Title: GAL11 – Mediator of RNA polymerase II transcription subunit 15, Saccharomyces cerevisiae [P19659]

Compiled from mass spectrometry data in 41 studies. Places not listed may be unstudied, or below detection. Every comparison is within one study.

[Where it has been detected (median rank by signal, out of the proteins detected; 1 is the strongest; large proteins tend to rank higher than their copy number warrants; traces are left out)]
cultured cells: no. 2000 of 3800 (30 studies, middle half 1700 to 2500)

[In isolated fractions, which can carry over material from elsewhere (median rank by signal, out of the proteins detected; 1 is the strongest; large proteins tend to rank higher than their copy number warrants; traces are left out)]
cultured cells, chromatin: no. 670 of 4600 (1 study)
cultured cells, 78,000 g pellet: no. 700 of 2800 (1 study)
cultured cells, ER membranes, Rtn1 immunoisolation: no. 680 of 2300 (1 study)
cultured cells, crude membranes: no. 950 of 3500 (1 study)
cultured cells, 24,000 g pellet: no. 980 of 3400 (1 study)

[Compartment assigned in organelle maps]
nucleus: yeast cells

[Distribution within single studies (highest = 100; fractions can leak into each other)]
fractions of cultured cells: 30 kDa filter retentate 100, 50 kDa filter retentate 25, 100 kDa filter retentate 19
fractions of cultured cells: 78,000 g pellet 100, 24,000 g pellet 84, 12,000 g pellet 67, 1,000 g pellet 66, down to cytosol 12

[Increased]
Saccharomyces cerevisiae chemostat cultures at dilution rate 0.2 per hour; nitrogen limitation (C/N 50) vs carbon limitation: 1.4-fold (n=2)

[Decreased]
soluble fraction of Saccharomyces cerevisiae cultures; 42 °C for 30 min then recovery at 25 °C vs 25 °C: 3.6-fold (n=3)
chromatin fraction of alpha-factor G1-arrested Saccharomyces cerevisiae cells; Zeocin vs untreated, in wild-type cells: 1.4-fold (n=3)
Saccharomyces cerevisiae cells; 42 °C for 60 min vs 25 °C, Hsf1-depleted Msn2/4-deleted cells: 2.5-fold (n=3)
Saccharomyces cerevisiae cells; 37 °C for 60 min vs 25 °C, Hsf1-depleted Msn2/4-deleted cells: 2.1-fold (n=3)

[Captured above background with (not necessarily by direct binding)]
TAP pull-downs from Saccharomyces cerevisiae BY4741 cells grown in YPD; Prp43-TAP pull-down vs untagged control pull-down: 4.2-fold (n=4)

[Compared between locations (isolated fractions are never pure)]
Saccharomyces cerevisiae cells expressing Elo3 bait grown in SCD complete medium; Elo3-isolated ER membranes vs whole cell lysate: 1.4-fold higher (n=3)
Saccharomyces cerevisiae cells expressing Rtn1 bait grown in SCD complete medium; Rtn1-isolated ER membranes vs whole cell lysate: 1.5-fold higher (n=3)

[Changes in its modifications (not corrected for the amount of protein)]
S730 phosphorylation (P19659): Saccharomyces cerevisiae BY4741 cells; starvation vs exponential growth: 25-fold higher (n=2)
S746 phosphorylation (P19659): Saccharomyces cerevisiae cells grown in synthetic dextrose complete medium; rapamycin for 1 h vs untreated, in npr1 deletion cells: 2.1-fold higher (n=3)
S752 phosphorylation (P19659): Saccharomyces cerevisiae wild-type cells grown in synthetic dextrose complete medium; nitrogen starvation vs exponential growth, wild type: 1.7-fold lower (n=6)
S767 phosphorylation (P19659): Saccharomyces cerevisiae cells grown in synthetic dextrose complete medium; rim15 deletion vs wild type, both treated with rapamycin for 1 h: 3-fold lower (n=3)
S767 phosphorylation (P19659): Saccharomyces cerevisiae cells grown in SD medium; 8 days of starvation vs exponential growth, both untreated: quantified only in exponential untreated (n=3)
S767 phosphorylation (P19659): Saccharomyces cerevisiae cells grown in SD medium; heat shock vs exponential growth, both untreated: 17-fold lower (n=3)
S783 phosphorylation (P19659): Saccharomyces cerevisiae cells grown in SD medium; PKA inhibitor vs untreated, in exponential growth: 18-fold lower (n=3)
S783 phosphorylation (P19659): Saccharomyces cerevisiae cells grown in SD medium; 8 days of starvation vs exponential growth, both untreated: 4.8-fold lower (n=3)
S785 phosphorylation (P19659): Saccharomyces cerevisiae wild-type cells grown in synthetic dextrose complete medium; nitrogen starvation vs exponential growth, wild type: 3.8-fold higher (n=6)
S789 phosphorylation (P19659): Saccharomyces cerevisiae cells grown in synthetic dextrose complete medium; rapamycin for 1 h vs untreated, in npr1 deletion cells: 2-fold higher (n=3)
S789 phosphorylation (P19659): Saccharomyces cerevisiae cells grown in SD medium; heat shock vs exponential growth, both untreated: 1.8-fold higher (n=3)
S789 phosphorylation (P19659): Saccharomyces cerevisiae wild-type cells grown in synthetic dextrose complete medium; nitrogen starvation vs exponential growth, wild type: 2.2-fold higher (n=6)
S789 phosphorylation (P19659): Saccharomyces cerevisiae BY4741 cells; starvation vs exponential growth: 2.8-fold higher (n=2)
S796 phosphorylation (P19659): Saccharomyces cerevisiae wild-type cells grown in synthetic dextrose complete medium; nitrogen starvation vs exponential growth, wild type: 1.9-fold higher (n=6)
S796 and/or T800 phosphorylation (P19659): Saccharomyces cerevisiae cells grown in synthetic dextrose complete medium; rapamycin for 1 h vs untreated, in npr1 deletion cells: 2.2-fold higher (n=3)
S803 phosphorylation (P19659): Saccharomyces cerevisiae cells grown in synthetic dextrose complete medium; rapamycin for 1 h vs untreated, in npr1 deletion cells: 2.4-fold higher (n=3)
S803 phosphorylation (P19659): Saccharomyces cerevisiae wild-type cells grown in synthetic dextrose complete medium; nitrogen starvation vs exponential growth, wild type: 3.7-fold higher (n=6)
S810 phosphorylation (P19659): Saccharomyces cerevisiae cells grown in synthetic dextrose complete medium; rapamycin for 1 h vs untreated, in npr1 deletion cells: 1.8-fold lower (n=3)
S810 phosphorylation (P19659): Saccharomyces cerevisiae wild-type cells grown in synthetic dextrose complete medium; nitrogen starvation vs exponential growth, wild type: 2.1-fold lower (n=6)
S831 phosphorylation (P19659): Saccharomyces cerevisiae BY4741 cells; starvation vs exponential growth: 2.6-fold lower (n=2)
T163 phosphorylation (P19659): Saccharomyces cerevisiae cells grown in synthetic dextrose complete medium; rapamycin for 1 h vs untreated, in npr1 deletion cells: 2.3-fold higher (n=3)
T740 phosphorylation (P19659): Saccharomyces cerevisiae BY4741 cells; starvation vs exponential growth: 17-fold higher (n=2)
T750 phosphorylation (P19659): Saccharomyces cerevisiae wild-type cells grown in synthetic dextrose complete medium; nitrogen starvation vs exponential growth, wild type: 1.9-fold lower (n=6)
T793 phosphorylation (P19659): Saccharomyces cerevisiae cells grown in SD medium; heat shock vs exponential growth, both untreated: 1.8-fold higher (n=3)
T800 phosphorylation (P19659): Saccharomyces cerevisiae wild-type cells grown in synthetic dextrose complete medium; nitrogen starvation vs exponential growth, wild type: 1.8-fold higher (n=6)
T800 phosphorylation (P19659): Saccharomyces cerevisiae BY4741 cells; starvation vs exponential growth: 3.5-fold higher (n=2)
T804 phosphorylation (P19659): Saccharomyces cerevisiae BY4741 cells; starvation vs exponential growth: 2.5-fold higher (n=2)
T820 phosphorylation (P19659): Saccharomyces cerevisiae cells grown in synthetic dextrose complete medium; rapamycin for 1 h vs untreated, in npr1 deletion cells: 1.9-fold higher (n=3)
T820 phosphorylation (P19659): Saccharomyces cerevisiae wild-type cells grown in synthetic dextrose complete medium; nitrogen starvation vs exponential growth, wild type: 1.6-fold higher (n=6)
T820 phosphorylation (P19659): Saccharomyces cerevisiae BY4741 cells; starvation vs exponential growth: 2.9-fold higher (n=2)